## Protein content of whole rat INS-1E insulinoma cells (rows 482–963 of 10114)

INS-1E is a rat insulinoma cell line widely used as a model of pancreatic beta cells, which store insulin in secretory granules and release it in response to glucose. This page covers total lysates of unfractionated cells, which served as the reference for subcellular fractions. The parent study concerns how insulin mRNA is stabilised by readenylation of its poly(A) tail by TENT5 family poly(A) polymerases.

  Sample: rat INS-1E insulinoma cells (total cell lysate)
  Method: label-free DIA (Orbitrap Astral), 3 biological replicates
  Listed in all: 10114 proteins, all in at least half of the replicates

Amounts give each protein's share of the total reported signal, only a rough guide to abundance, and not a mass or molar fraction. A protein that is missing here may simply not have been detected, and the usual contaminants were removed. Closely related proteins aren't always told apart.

symbol,description,abundance (%)
Suclg1,"Succinate--CoA ligase [ADP/GDP-forming] subunit alpha, mitochondrial",0.036
Ahsa2,Activator of HSP90 ATPase homolog 2,0.036
Ero1b,Endoplasmic reticulum oxidoreductase 1 beta,0.036
Gspt1,G1 to S phase transition 1,0.036
ENSRNOG00000070921,"SEC24 homolog D, COPII coat complex component",0.036
Arpc3,Actin-related protein 2/3 complex subunit 3,0.036
Qdpr,Dihydropteridine reductase,0.036
Pls3,Plastin-3,0.036
Etfa,"Electron transfer flavoprotein subunit alpha, mitochondrial",0.036
Nmt1,Glycylpeptide N-tetradecanoyltransferase 1,0.035
Pfkl,"ATP-dependent 6-phosphofructokinase, liver type",0.035
Ube2t,Ubiquitin-conjugating enzyme E2 T,0.035
Rps2-ps44,40S ribosomal protein S2,0.035
Ndufa8,NADH dehydrogenase [ubiquinone] 1 alpha subcomplex subunit 8,0.035
Txnrd1,"Thioredoxin reductase 1, cytoplasmic",0.035
Psmd14,"Proteasome (Prosome, macropain) 26S subunit, non-ATPase, 14",0.035
Tmed2,Transmembrane emp24 domain-containing protein 2,0.035
Epb41l2,Erythrocyte membrane protein band 4.1-like 2,0.035
Dync1h1,Cytoplasmic dynein 1 heavy chain 1,0.035
Arpc2,Actin-related protein 2/3 complex subunit 2,0.035
Asns,Asparagine synthetase [glutamine-hydrolyzing],0.035
Pitpna,Phosphatidylinositol transfer protein alpha isoform,0.034
Psmb3,Proteasome subunit beta type-3,0.034
Dnm1l,Dynamin-1-like protein,0.034
Eif2s2,Eukaryotic translation initiation factor 2 subunit 2,0.034
Ak2,"Adenylate kinase 2, mitochondrial",0.034
Uqcrc2,"Cytochrome b-c1 complex subunit 2, mitochondrial",0.034
Yars1,Tyrosine--tRNA ligase,0.034
Ybx2,Y box binding protein 2,0.034
Pfkp,"ATP-dependent 6-phosphofructokinase, platelet type",0.034
Atp6v0a1,V-type proton ATPase 116 kDa subunit a 1,0.033
Ckap4,Cytoskeleton-associated protein 4,0.033
Cisd1,CDGSH iron-sulfur domain-containing protein 1,0.033
Rtn4,Reticulon-4,0.033
Rpl22l2,Ribosomal protein L22-like 2,0.033
Psmb1,Proteasome subunit beta type-1,0.033
Alg2,"Alpha-1,3/1,6-mannosyltransferase ALG2",0.033
Pafah1b1,Platelet-activating factor acetylhydrolase IB subunit alpha,0.033
Tardbp,TAR DNA-binding protein 43,0.033
Copb1,Coatomer subunit beta,0.033
Mtcl3,MTCL family member 3,0.033
Fasn,Fatty acid synthase,0.033
Mybbp1a,Myb-binding protein 1A,0.033
Ube2d3,Ubiquitin-conjugating enzyme E2 D3,0.032
Hdlbp,Vigilin,0.032
Eea1,Early endosome antigen 1,0.032
Ddx17,RNA helicase,0.032
Tmed9,Transmembrane emp24 domain-containing protein 9,0.032
U2af1,U2 small nuclear RNA auxiliary factor 1,0.032
Rap1gds1,Rap1 GTPase-GDP dissociation stimulator 1,0.032
Xpo1,Exportin-1,0.032
Ddx3x,RNA helicase,0.032
Uso1,General vesicular transport factor p115,0.032
Atp5if1,"ATPase inhibitor, mitochondrial",0.032
Ppp2ca,Serine/threonine-protein phosphatase 2A catalytic subunit alpha isoform,0.032
Dnaja1,DnaJ homolog subfamily A member 1,0.032
Syp,Synaptophysin,0.032
Eif2s3,"Eukaryotic translation initiation factor 2 subunit 3, X-linked",0.032
Taf15,TATA-box binding protein associated factor 15,0.032
Psmd11,26S proteasome non-ATPase regulatory subunit 11,0.032
Me1,NADP-dependent malic enzyme,0.032
Helz,Helicase with zinc finger,0.032
Nap1l4,Nucleosome assembly protein 1-like 4,0.031
Dars1,"Aspartate--tRNA ligase, cytoplasmic",0.031
Mcm3,DNA replication licensing factor MCM3,0.031
Dhcr7,7-dehydrocholesterol reductase,0.031
Fh,"Fumarate hydratase, mitochondrial",0.031
Acat2,"Acetyl-CoA acetyltransferase, cytosolic",0.031
Me2,Malic enzyme,0.031
Gpd1,"Glycerol-3-phosphate dehydrogenase [NAD(+)], cytoplasmic",0.031
Eif2s1,Eukaryotic translation initiation factor 2 subunit 1,0.031
Aldh18a1,Delta-1-pyrroline-5-carboxylate synthase,0.031
Ndrg1,Protein NDRG1,0.031
Psmc3,26S proteasome regulatory subunit 6A,0.031
Btf3l4,Transcription factor BTF3,0.03
Anxa11,Annexin,0.03
Clic1,Chloride intracellular channel protein 1,0.03
Cbr3,Carbonyl reductase [NADPH] 3,0.03
Fat1,FAT atypical cadherin 1,0.03
Atp6v0c,V-type proton ATPase 16 kDa proteolipid subunit c,0.03
Usp14,Ubiquitin carboxyl-terminal hydrolase,0.03
Ndufs1,"NADH-ubiquinone oxidoreductase 75 kDa subunit, mitochondrial",0.03
Ctsa,Carboxypeptidase,0.03
Poglut3,Protein O-glucosyltransferase 3,0.03
Pld3,5'-3' exonuclease PLD3,0.03
Fkbp4,Peptidyl-prolyl cis-trans isomerase FKBP4,0.03
Serbp1,SERPINE1 mRNA-binding protein 1,0.03
Bin1,Myc box-dependent-interacting protein 1,0.03
Actr2,Actin-related protein 2,0.03
Aurkb,Aurora kinase B,0.03
Pusl1,tRNA pseudouridine synthase,0.03
Sae1,SUMO-activating enzyme subunit 1,0.03
Rps27l3,Ribosomal protein S27 like 3,0.029
Stt3a,Dolichyl-diphosphooligosaccharide--protein glycosyltransferase subunit STT3A,0.029
Dnpep,Aspartyl aminopeptidase,0.029
Atp2a3,Calcium-transporting ATPase,0.029
Actr1b,Actin related protein 1B,0.029
Ybx1,Y-box-binding protein 1,0.029
Parp1,Poly [ADP-ribose] polymerase 1,0.029
Ndufa13,NADH dehydrogenase [ubiquinone] 1 alpha subcomplex subunit 13,0.029
Caprin1,Caprin-1,0.029
Surf4,Surfeit locus protein 1,0.029
Gstm1,Glutathione S-transferase Mu 1,0.029
Aldh9a1,4-trimethylaminobutyraldehyde dehydrogenase,0.029
Ssr3,Translocon-associated protein subunit gamma,0.029
Pacc1,Proton-activated chloride channel,0.029
Psmd3,26S proteasome non-ATPase regulatory subunit 3,0.029
Gstz1,Maleylacetoacetate isomerase,0.028
Pin1,Peptidyl-prolyl cis-trans isomerase,0.028
Oxct1,"Succinyl-CoA:3-ketoacid coenzyme A transferase 1, mitochondrial",0.028
Anp32a,Acidic leucine-rich nuclear phosphoprotein 32 family member,0.028
Pdhb,"Pyruvate dehydrogenase E1 component subunit beta, mitochondrial",0.028
Rab10,small monomeric GTPase,0.028
Cpt2,"Carnitine O-palmitoyltransferase 2, mitochondrial",0.028
Copb2,Coatomer subunit beta',0.028
Tmx4,Thioredoxin-related transmembrane protein 4,0.028
Rbm39,RNA binding motif protein 39,0.028
Ipo7,Importin 7,0.028
Ppid,Peptidyl-prolyl cis-trans isomerase D,0.028
Plgrkt,Plasminogen receptor (KT),0.028
Tmpo,Solute carrier family 25 member 3,0.028
Eif3h,Eukaryotic translation initiation factor 3 subunit H,0.028
Psmb2,Proteasome subunit beta type-2,0.028
Xpnpep1,X-prolyl aminopeptidase 1,0.028
Idh3a,Isocitrate dehydrogenase,0.028
Rars1,"Arginine--tRNA ligase, cytoplasmic",0.027
Tm9sf3,Transmembrane 9 superfamily member,0.027
Brat1,Integrator complex assembly factor BRAT1,0.027
Ssb,Small RNA binding exonuclease protection factor La,0.027
Mif,Macrophage migration inhibitory factor,0.027
Sf1,Splicing factor 1,0.027
Ufl1,E3 UFM1-protein ligase 1,0.027
Chga,Chromogranin-A,0.027
Pcyox1,Prenylcysteine oxidase 1,0.027
Psmc4,26S proteasome regulatory subunit 6B,0.027
Syncrip,Heterogeneous nuclear ribonucleoprotein Q,0.027
Bag3,BAG family molecular chaperone regulator 3,0.027
Dazap1,DAZ-associated protein 1,0.027
Psma3,Proteasome subunit alpha type-3,0.027
Ugt8,2-hydroxyacylsphingosine 1-beta-galactosyltransferase,0.027
Gmds,"GDP-mannose 4,6 dehydratase",0.027
Cyb5r3,NADH-cytochrome b5 reductase 3,0.027
Paics,Bifunctional phosphoribosylaminoimidazole carboxylase/phosphoribosylaminoimidazole succinocarboxamide synthetase,0.027
Metap2,Methionine aminopeptidase 2,0.027
Nudt21,Cleavage and polyadenylation specificity factor subunit 5,0.027
Cnot1,"CCR4-NOT transcription complex, subunit 1",0.027
Phf10,PHD finger protein 10,0.027
Uqcrc1,"Cytochrome b-c1 complex subunit 1, mitochondrial",0.027
Khsrp,Far upstream element-binding protein 2,0.026
Strap,Serine-threonine kinase receptor-associated protein,0.026
Prkacb,cAMP-dependent protein kinase catalytic subunit beta,0.026
Uck1,Uridine-cytidine kinase,0.026
Copz1,Coatomer subunit zeta,0.026
Mapre3,Microtubule-associated protein RP/EB family member 3,0.026
Gtf3c5,General transcription factor 3C polypeptide 5,0.026
Ddr1,Epithelial discoidin domain-containing receptor 1,0.026
Cd81,Tetraspanin,0.026
Ap2s1,AP-2 complex subunit sigma,0.026
Lancl1,Glutathione S-transferase LANCL1,0.026
Ndufa10,"NADH dehydrogenase [ubiquinone] 1 alpha subcomplex subunit 10, mitochondrial",0.026
Rpl37a,Large ribosomal subunit protein eL43,0.026
Sec31a,Protein transport protein Sec31A,0.026
Acot7,Cytosolic acyl coenzyme A thioester hydrolase,0.026
Alyref,Aly/REF export factor,0.026
Hdac2,Histone deacetylase 2,0.026
Gba1,Glucosylceramidase,0.026
Eif3a,Eukaryotic translation initiation factor 3 subunit A,0.026
Itln1,Intelectin 1,0.026
Bkgd,Ester hydrolase C11orf54 homolog,0.026
Tor1a,Torsin-1A,0.026
Psmd13,26S proteasome non-ATPase regulatory subunit 13,0.026
Ero1a,ERO1-like protein alpha,0.026
Mapre1,Microtubule-associated protein RP/EB family member 1,0.026
Ggt7,Glutathione hydrolase 7,0.026
Ipo5,Importin 5,0.026
Cdc37,Hsp90 co-chaperone Cdc37,0.025
Hdac1,Histone deacetylase 1,0.025
Ivd,"Isovaleryl-CoA dehydrogenase, mitochondrial",0.025
Prkar1b,cAMP-dependent protein kinase type I-beta regulatory subunit,0.025
Vps35,Vacuolar protein sorting-associated protein 35,0.025
Mcm5,DNA replication licensing factor MCM5,0.025
Snrpd1,Small nuclear ribonucleoprotein Sm D1,0.025
Top1,DNA topoisomerase 1,0.025
Psmc2,26S proteasome regulatory subunit 7,0.025
Hnrnpul2,Heterogeneous nuclear ribonucleoprotein U-like 2,0.025
Npepps,Aminopeptidase,0.025
Psma5,Proteasome subunit alpha type,0.025
Pitpnb,Phosphatidylinositol transfer protein beta isoform,0.025
Copg1,Coatomer subunit gamma-1,0.025
Tram1,Translocating chain-associated membrane protein 1,0.025
Psmd12,26S proteasome non-ATPase regulatory subunit 12,0.025
Cttn,Src substrate cortactin,0.025
Dpysl5,Dihydropyrimidinase-related protein 5,0.025
Ndufa6,NADH dehydrogenase [ubiquinone] 1 alpha subcomplex subunit 6,0.025
Gdap1l1,Ganglioside-induced differentiation-associated protein 1-like 1,0.025
Nucb2,Nucleobindin-2,0.025
Fxr1,RNA-binding protein FXR1,0.025
Rnh1,Ribonuclease inhibitor,0.025
Atic,Bifunctional purine biosynthesis protein ATIC,0.025
Map1lc3a,Microtubule-associated protein 1 light chain 3 alpha,0.025
Rps21,Small ribosomal subunit protein eS21,0.025
Ranbp6,Ran-binding protein 6,0.025
Nars1,"Asparagine--tRNA ligase, cytoplasmic",0.025
Shmt2,Serine hydroxymethyltransferase,0.025
Cbx1,Chromobox 1,0.024
Cndp2,Cytosolic non-specific dipeptidase,0.024
Crabp1,Cellular retinoic acid-binding protein 1,0.024
Ilf2,Interleukin enhancer-binding factor 2,0.024
Gsn,Gelsolin,0.024
H1-0,Histone H1.0,0.024
Psma2,Proteasome subunit alpha type-2,0.024
Idh1,Isocitrate dehydrogenase [NADP] cytoplasmic,0.024
H2ac18,Histone H2A type 2-A,0.024
H1f10,H1.10 linker histone,0.024
C1qbp,"Complement component 1 Q subcomponent-binding protein, mitochondrial",0.024
Mapk3,Mitogen-activated protein kinase 3,0.024
Eif3g,Eukaryotic translation initiation factor 3 subunit G,0.024
Bcap31,B-cell receptor-associated protein,0.024
Gstm5,Glutathione S-transferase Mu 5,0.024
Psmc6,26S proteasome regulatory subunit 10B,0.024
Kdelr1,ER lumen protein-retaining receptor 1,0.024
Sec24c,"SEC24 homolog C, COPII coat complex component",0.024
Dek,Protein DEK,0.024
Lonp1,"Lon protease homolog, mitochondrial",0.024
Stc1,Stanniocalcin-1,0.024
Ckb,Creatine kinase B-type,0.024
Ube2m,Charged multivesicular body protein 2A,0.024
Dhx15,RNA helicase,0.024
Shmt1,Serine hydroxymethyltransferase,0.024
Ndufs7,"NADH dehydrogenase [ubiquinone] iron-sulfur protein 7, mitochondrial",0.024
Plcxd3,"Phosphatidylinositol-specific phospholipase C, X domain containing 3",0.023
Rnpep,Aminopeptidase B,0.023
Ergic1,Endoplasmic reticulum-Golgi intermediate compartment protein,0.023
Tpm4,Tropomyosin alpha-4 chain,0.023
Acaa2,Acetyl-CoA acyltransferase 2,0.023
Sec11c,Signal peptidase complex catalytic subunit SEC11C,0.023
Mcm6,DNA replication licensing factor MCM6,0.023
Ndufs3,"NADH dehydrogenase [ubiquinone] iron-sulfur protein 3, mitochondrial",0.023
Pgrmc1,Membrane-associated progesterone receptor component 1,0.023
Pls1,Plastin 1,0.023
Uba2,SUMO-activating enzyme subunit 2,0.023
Magoh,Protein mago nashi homolog,0.023
Hacd3,Very-long-chain (3R)-3-hydroxyacyl-CoA dehydratase,0.023
Rab18,Ras-related protein Rab-18,0.023
Ewsr1,RNA-binding protein EWS,0.023
Pura,Purine rich element binding protein A,0.023
Cse1l,Exportin-2,0.023
Eif3e,Eukaryotic translation initiation factor 3 subunit E,0.023
Etf1,Eukaryotic peptide chain release factor subunit 1,0.023
Snrpd2,snRNP core protein D2,0.023
Ssr1,Translocon-associated protein subunit alpha,0.023
Eif3m,Eukaryotic translation initiation factor 3 subunit M,0.023
Eif5b,Eukaryotic translation initiation factor 5B,0.023
Tpd52l2,Tumor protein D54,0.023
Srsf5,Serine/arginine-rich splicing factor 5,0.023
Mettl18,Histidine protein methyltransferase 1 homolog,0.023
Anxa7,Annexin,0.023
Rps12,40S ribosomal protein S12,0.023
Txndc5,protein disulfide-isomerase,0.023
Eif4g1,Eukaryotic translation initiation factor 4 gamma 1,0.023
Fxr2,FMR1 autosomal homolog 2,0.023
Itpa,Inosine triphosphate pyrophosphatase,0.023
Fus,Fus RNA binding protein,0.023
Rangap1,Ran GTPase-activating protein 1,0.023
Nucks1,Nuclear ubiquitous casein and cyclin-dependent kinase substrate 1,0.023
Adh5,Alcohol dehydrogenase class-3,0.023
Actn1,"Actinin, alpha 1",0.023
Nploc4,Nuclear protein localization protein 4 homolog,0.023
Cox7a2,"Cytochrome c oxidase subunit 7A2, mitochondrial",0.023
Ddx6,Probable ATP-dependent RNA helicase DDX6,0.023
Ankhd1,K Homology domain-containing protein,0.023
Eif3c,Eukaryotic translation initiation factor 3 subunit C,0.023
Arl1,ADP-ribosylation factor-like protein 1,0.023
Tmco1,Calcium load-activated calcium channel,0.022
Ola1,Obg-like ATPase 1,0.022
Hsph1,Heat shock protein 105 kDa,0.022
Lars1,"Leucine--tRNA ligase, cytoplasmic",0.022
Psmd1,26S proteasome non-ATPase regulatory subunit 1,0.022
Eif3f,Eukaryotic translation initiation factor 3 subunit F,0.022
H4c2,Histone H4,0.022
Srp72,Signal recognition particle subunit SRP72,0.022
Eif4h,Eukaryotic translation initiation factor 4H,0.022
Eif3d,Eukaryotic translation initiation factor 3 subunit D,0.022
Ndufa9,"NADH dehydrogenase [ubiquinone] 1 alpha subcomplex subunit 9, mitochondrial",0.022
Sf3b1,Splicing factor 3B subunit 1,0.022
Vamp2,Vesicle-associated membrane protein 2,0.022
Aldh3a2,Aldehyde dehydrogenase family 3 member A2,0.022
Arpc1a,Actin-related protein 2/3 complex subunit 1A,0.022
Abcb7,"Iron-sulfur clusters transporter ABCB7, mitochondrial",0.022
Mkrn2,E3 ubiquitin-protein ligase makorin-2,0.022
Ptrh2,peptidyl-tRNA hydrolase,0.022
Sncb,Beta-synuclein,0.022
Ampd2,AMP deaminase 2,0.022
Fkbp1a,Peptidyl-prolyl cis-trans isomerase FKBP1A,0.022
Mogs,Mannosyl-oligosaccharide glucosidase,0.022
Mcm4,DNA replication licensing factor MCM4,0.022
Elavl1,ELAV-like protein 1,0.022
Sarnp,SAP domain-containing ribonucleoprotein,0.021
Hnrnph2,Heterogeneous nuclear ribonucleoprotein H2,0.021
Ndufb4,NADH dehydrogenase [ubiquinone] 1 beta subcomplex subunit 4,0.021
Scamp1,Secretory carrier-associated membrane protein 1,0.021
Ctbp1,C-terminal-binding protein 1,0.021
Capzb,F-actin-capping protein subunit beta,0.021
Stx7,Syntaxin-7,0.021
Tcea1,Transcription elongation factor A protein 1,0.021
Klc2,Kinesin light chain,0.021
Dctn1,Dynactin subunit 1,0.021
Psmd4,26S proteasome non-ATPase regulatory subunit 4,0.021
Bax,"BCL2 associated X, apoptosis regulator",0.021
Atp6v0d1,V-type proton ATPase subunit,0.021
Tars1,threonine--tRNA ligase,0.021
Aco1,Aconitase 1,0.021
Atp5mc1,"ATP synthase F(0) complex subunit C1, mitochondrial",0.021
Abhd14b,Putative protein-lysine deacylase ABHD14B,0.021
Atm,Serine-protein kinase ATM,0.021
Kdm3b,Lysine-specific demethylase,0.021
Psmb5,Proteasome subunit beta,0.021
Micos13,MICOS complex subunit MIC13,0.021
Pdap1,28 kDa heat- and acid-stable phosphoprotein,0.021
Xab2,Pre-mRNA-splicing factor SYF1,0.021
Arpc1b,Actin-related protein 2/3 complex subunit 1B,0.021
Osbp,Oxysterol-binding protein,0.021
Spcs1,Signal peptidase complex subunit 1,0.021
Wdpcp,WD repeat-containing and planar cell polarity effector protein fritz homolog,0.021
Sod1,Superoxide dismutase [Cu-Zn],0.021
Ass1,Argininosuccinate synthase,0.021
Purb,Transcriptional regulator protein Pur-beta,0.021
Eif3b,Eukaryotic translation initiation factor 3 subunit B,0.021
Septin10,Septin-10,0.021
Dynll2,"Dynein light chain 2, cytoplasmic",0.021
Plec,Plectin,0.021
Ubap2l,Ubiquitin associated protein 2-like,0.021
Akr1e2,"1,5-anhydro-D-fructose reductase",0.021
Sec61b,Protein transport protein Sec61 subunit beta,0.02
Psat1,Phosphoserine aminotransferase,0.02
Atp6v1h,V-type proton ATPase subunit H,0.02
Arl6ip5,PRA1 family protein 3,0.02
Ndufs4,"NADH dehydrogenase [ubiquinone] iron-sulfur protein 4, mitochondrial",0.02
Timm50,Mitochondrial import inner membrane translocase subunit TIM50,0.02
Ndufb10,NADH dehydrogenase [ubiquinone] 1 beta subcomplex subunit 10,0.02
Faah,Fatty-acid amide hydrolase 1,0.02
Hmgb3,High mobility group box 3 like 1,0.02
Prkar2b,cAMP-dependent protein kinase type II-beta regulatory subunit,0.02
Psmd8,26S proteasome non-ATPase regulatory subunit 8,0.02
Gmps,GMP synthase [glutamine-hydrolyzing],0.02
Tnpo1,Transportin-1,0.02
Eprs1,Bifunctional glutamate/proline--tRNA ligase,0.02
Rab39a,small monomeric GTPase,0.02
Ide,Insulin-degrading enzyme,0.02
Arpc5,Actin-related protein 2/3 complex subunit 5,0.02
Vapb,Vesicle-associated membrane protein-associated protein B,0.02
Dctn2,Dynactin subunit 2,0.02
Letm1,Mitochondrial proton/calcium exchanger protein,0.02
Rap1a,Ras-related protein Rap-1A,0.02
Dcps,m7GpppX diphosphatase,0.02
Ndufv1,"NADH dehydrogenase [ubiquinone] flavoprotein 1, mitochondrial",0.02
Tmx1,Thioredoxin-related transmembrane protein 1,0.02
Lap3,Cytosol aminopeptidase,0.02
Chd4,Chromodomain-helicase-DNA-binding protein 4,0.02
Cox5b,"Cytochrome c oxidase subunit 5B, mitochondrial",0.02
Ube2k,Ubiquitin-conjugating enzyme E2 K,0.02
Faf2,Fas associated factor family member 2,0.02
Prpsap2,Phosphoribosyl pyrophosphate synthase-associated protein 2,0.02
Hdac6,Protein deacetylase HDAC6,0.02
Rbm14,RNA-binding protein 14,0.02
Snrpd3,Small nuclear ribonucleoprotein Sm D3,0.02
Eloc,Elongin-C,0.02
Hspa13,Heat shock 70 kDa protein 13,0.02
Hsd17b12,Very-long-chain 3-oxoacyl-CoA reductase,0.02
Mcts1,Malignant T-cell-amplified sequence 1,0.02
Mvp,Major vault protein,0.019
Nudt5,ADP-sugar pyrophosphatase,0.019
Npc1,NPC intracellular cholesterol transporter 1,0.019
Dnmt1,DNA (cytosine-5)-methyltransferase,0.019
Pdha1,Pyruvate dehydrogenase E1 component subunit alpha,0.019
Iah1,Isoamyl acetate-hydrolyzing esterase 1 homolog,0.019
Trim33,Tripartite motif-containing 33,0.019
Gfpt1,Glutamine--fructose-6-phosphate aminotransferase [isomerizing] 1,0.019
Nsf,Vesicle-fusing ATPase,0.019
Fam20c,FAM20C,0.019
Mesd,LRP chaperone MESD,0.019
Slc25a10,Mitochondrial dicarboxylate carrier,0.019
Chgb,Secretogranin-1,0.019
Atg7,Ubiquitin-like modifier-activating enzyme ATG7,0.019
Api5,Apoptosis inhibitor 5,0.019
Gnai2,Guanine nucleotide-binding protein G(i) subunit alpha-2,0.019
Vars1,Valine--tRNA ligase,0.019
Ppm1g,Protein phosphatase 1G,0.019
Tbca,Tubulin-specific chaperone A,0.019
Gnaq,Guanine nucleotide-binding protein subunit alpha,0.019
Pc,"Pyruvate carboxylase, mitochondrial",0.019
Snx3,Sorting nexin-3,0.019
Manf,Mesencephalic astrocyte-derived neurotrophic factor,0.019
Fsd1l,Fibronectin type III and SPRY domain containing 1-like,0.019
Ogdh,2-oxoglutarate dehydrogenase complex component E1,0.019
Atad1,Outer mitochondrial transmembrane helix translocase,0.019
Btf3,Transcription factor BTF3,0.019
Slc3a2,Amino acid transporter heavy chain SLC3A2,0.019
Ddb1,Damage-specific DNA binding protein 1,0.019
Arl3,ADP-ribosylation factor-like protein 3,0.019
Septin8,Septin,0.019
Cmas,N-acylneuraminate cytidylyltransferase,0.019
Eif3l,Eukaryotic translation initiation factor 3 subunit L,0.019
Echdc1,Ethylmalonyl-CoA decarboxylase,0.019
Srp54,Signal recognition particle subunit SRP54,0.019
Ugp2,UTP--glucose-1-phosphate uridylyltransferase,0.019
Srsf6,Serine/arginine-rich splicing factor 6,0.019
Psmd5,26S proteasome non-ATPase regulatory subunit 5,0.019
Septin9,Septin-9,0.019
Hsd17b10,3-hydroxyacyl-CoA dehydrogenase type-2,0.019
Ddx21,Nucleolar RNA helicase 2,0.019
Lamp2,Lysosome-associated membrane glycoprotein 2,0.019
A0ABK0M9W1,Ribosomal protein L32 like 3,0.019
Mcu,Calcium uniporter protein,0.019
Etfb,Electron transfer flavoprotein subunit beta,0.019
Tra2b,Transformer-2 protein homolog beta,0.019
Mcm2,DNA replication licensing factor MCM2,0.019
Slc25a13,"Electrogenic aspartate/glutamate antiporter SLC25A13, mitochondrial",0.018
Acsl1,Long-chain-fatty-acid--CoA ligase 1,0.018
Ppp1cb,Serine/threonine-protein phosphatase PP1-beta catalytic subunit,0.018
Snrpb,Small nuclear ribonucleoprotein-associated protein B,0.018
Matr3,Matrin-3,0.018
Samm50,Sorting and assembly machinery component 50 homolog,0.018
Atp6v1g1,V-type proton ATPase subunit G,0.018
Eif5,Eukaryotic translation initiation factor 5,0.018
Dnajc3,DnaJ homolog subfamily C member 3,0.018
Kdm1a,Lysine-specific histone demethylase 1A,0.018
Sdf2l1,Stromal cell-derived factor 2-like 1,0.018
Rbm8a,RNA-binding protein 8A,0.018
Nipsnap1,Nipsnap homolog 1,0.018
Dhx57,RNA helicase,0.018
Sdha,"Succinate dehydrogenase [ubiquinone] flavoprotein subunit, mitochondrial",0.018
Ap3m1,Adaptor related protein complex 3 subunit mu 1,0.018
ENSRNOG00000063333,Small nuclear ribonucleoprotein G,0.018
Ddx19a,RNA helicase,0.018
Sec61a1,Protein transport protein Sec61 subunit alpha isoform 1,0.018
Hnrnpc,Heterogeneous nuclear ribonucleoprotein C,0.018
Nnt,proton-translocating NAD(P)(+) transhydrogenase,0.018
Pnma8b,PNMA family member 8B,0.018
Vps26b,VPS26 retromer complex component B,0.018
Pdxdc1,Pyridoxal-dependent decarboxylase domain-containing protein 1,0.018
Hist1h2bq,Histone H2B,0.018
Tsnax,Translin-associated protein X,0.018
Glg1,Golgi apparatus protein 1,0.018
Dcx,Doublecortin,0.018
Scyl1,N-terminal kinase-like protein,0.018
Stat3,Signal transducer and activator of transcription 3,0.018
Ubxn1,UBX domain-containing protein 1,0.018
Snx2,Sorting nexin-2,0.018
Pds5b,Sister chromatid cohesion protein PDS5 homolog B,0.018
Trnt1,"CCA tRNA nucleotidyltransferase 1, mitochondrial",0.018
Enpp5,Ectonucleotide pyrophosphatase/phosphodiesterase family member 5,0.018
Cpne3,Copine 3,0.018
Nipa1,NIPA magnesium transporter 1,0.018
Pak2,Serine/threonine-protein kinase PAK 2,0.018
Prdx3,"Thioredoxin-dependent peroxide reductase, mitochondrial",0.018
Prep,Prolyl endopeptidase,0.018
Ruvbl1,RuvB-like 1,0.018
Tln1,Talin 1,0.017
Ndufs2,"NADH dehydrogenase [ubiquinone] iron-sulfur protein 2, mitochondrial",0.017
Plod3,Multifunctional procollagen lysine hydroxylase and glycosyltransferase LH3,0.017
Myl9,Myosin light chain 9,0.017
Blvrb,Flavin reductase (NADPH),0.017
Ahcyl2,Adenosylhomocysteinase-like 2,0.017
Acp1,Low molecular weight phosphotyrosine protein phosphatase,0.017
Idh3B,"Isocitrate dehydrogenase [NAD] subunit beta, mitochondrial",0.017
Ndufa11,NADH dehydrogenase [ubiquinone] 1 alpha subcomplex subunit 11,0.017
Get3,ATPase Get3,0.017
Sf3b3,Splicing factor 3B subunit 3,0.017
Tmem33,Transmembrane protein 33,0.017
Dad1,Dolichyl-diphosphooligosaccharide--protein glycosyltransferase subunit DAD1,0.017
Ppm1e,Protein phosphatase 1E,0.017
G6pc1,Proteasome activator complex subunit 3,0.017
Cbx3,Chromobox 3,0.017
Tubal3,Tubulin alpha chain,0.017
Papolg,polynucleotide adenylyltransferase,0.017
Ptpa,Serine/threonine-protein phosphatase 2A activator,0.017
Mapt,Microtubule-associated protein,0.017
Ddhd2,DDHD domain containing 2,0.017
Nucb1,Nucleobindin-1,0.017
Mgst1,Microsomal glutathione S-transferase 1,0.017
Tpp1,Tripeptidyl-peptidase 1,0.017